# Amuc_2163 Sel1 domain protein repeat-containing protein, Akkermansia muciniphila

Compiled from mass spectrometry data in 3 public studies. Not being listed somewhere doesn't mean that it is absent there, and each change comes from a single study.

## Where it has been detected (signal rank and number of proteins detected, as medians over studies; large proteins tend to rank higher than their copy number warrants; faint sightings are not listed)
* cultured cells [rank 470 of 1100 (2 studies, 350 to 580)]

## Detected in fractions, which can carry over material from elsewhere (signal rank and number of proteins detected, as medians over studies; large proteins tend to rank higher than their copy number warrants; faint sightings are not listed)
* cultured cells, extracellular vesicles [rank 130 of 1200 (1 study)]
* cultured cells, EV-free supernatant [rank 230 of 1000 (1 study)]